RPP30 Uncharacterized protein in Gallus gallus

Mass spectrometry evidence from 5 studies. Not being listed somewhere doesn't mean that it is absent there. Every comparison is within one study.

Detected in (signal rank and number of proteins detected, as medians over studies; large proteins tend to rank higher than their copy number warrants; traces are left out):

chondrogenic micromass culture; rank 1800 of 5900 (1 study)
midbrain; rank 2900 of 5800 (1 study)
DT40 cells; rank 3000 of 5100 (2 studies, 2600 to 3500)
liver; rank 3700 of 5300 (1 study)